== Oryza sativa Os08g0557100 protein (Os08g0557100) ==

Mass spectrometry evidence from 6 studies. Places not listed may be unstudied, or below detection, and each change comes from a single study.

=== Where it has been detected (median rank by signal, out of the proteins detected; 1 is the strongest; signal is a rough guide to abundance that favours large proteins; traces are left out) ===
  leaf (Oryza sativa with Schizotetranychus oryzae) — #150 of 510 (1 study)
  shoot — #470 of 4300 (1 study)
  shoot (Oryza sativa with Rhizoctonia solani) — #550 of 4300 (1 study)
  seedling — #860 of 4200 (1 study)
  leaf — #890 of 3700 (4 studies, 110 to 1800)
  seed — #2200 of 6000 (1 study)